== Slc35f3 Solute carrier family 35 member F3, Mus musculus ==

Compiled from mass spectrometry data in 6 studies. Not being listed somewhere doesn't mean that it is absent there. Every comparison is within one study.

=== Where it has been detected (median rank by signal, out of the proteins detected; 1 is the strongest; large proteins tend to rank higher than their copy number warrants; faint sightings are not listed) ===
dentate gyrus | no. 2500 of 4700 (1 study)
cortical neurons | no. 5100 of 8600 (1 study)
brain | no. 5000 of 8100 (2 studies, 3400 to 6600)
cerebral cortex | no. 5800 of 8600 (1 study)

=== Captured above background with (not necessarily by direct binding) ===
biotinylated proteins captured from hippocampal CA1 pyramidal neurons of mice; PSD95 intrabody-TurboID vs control TurboID, wild-type mice, 1 month: 2.5-fold (n=4)
biotinylated proteins captured from hippocampal CA1 pyramidal neurons of mice; PSD95 intrabody-TurboID vs control TurboID: 2.8-fold (n=4)